## CFAP36, cilia and flagella associated protein 36, Equus caballus [ENSECAP00000021374]

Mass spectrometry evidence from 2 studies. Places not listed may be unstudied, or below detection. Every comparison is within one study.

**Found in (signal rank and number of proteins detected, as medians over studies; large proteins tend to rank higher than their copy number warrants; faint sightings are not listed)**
left atrium: #2400 of 3800 (2 studies, 2000 to 2700)
right atrium: #2700 of 4800 (1 study)
right ventricle: #2700 of 4600 (1 study)
left ventricle: #2800 of 4500 (1 study)